Uncharacterized protein (RHOC) in Canis lupus

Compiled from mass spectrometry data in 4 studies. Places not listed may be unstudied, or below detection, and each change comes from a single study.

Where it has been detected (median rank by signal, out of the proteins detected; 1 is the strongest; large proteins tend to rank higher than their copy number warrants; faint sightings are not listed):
- endothelial colony-forming cells [#990 of 7200 (1 study)]

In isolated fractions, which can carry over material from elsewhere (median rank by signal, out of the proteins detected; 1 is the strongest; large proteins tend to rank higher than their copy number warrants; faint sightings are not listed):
- distal colon, mucus [#560 of 3600 (1 study)]
- proximal colon, mucus [#580 of 3200 (1 study)]
- duodenum, mucus [#600 of 3300 (1 study)]
- ileum, mucus [#600 of 3100 (1 study)]
- cecum, mucus [#580 of 2700 (1 study)]
- jejunum, mucus [#660 of 3500 (1 study)]

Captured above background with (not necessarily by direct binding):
- anti-GFP pull-downs from MDCK-C7 cells expressing tagged human claudins or GFP; claudin 10b pull-down vs GFP alone: quantified only in Claudin 10b (n=4)
- streptavidin pull-downs of APEX2 proximity-labelled proteins from MDCK-II cells; Pals1-APEX2-EGFP (0 min) vs NES-APEX2 control: 2.5× (n=4)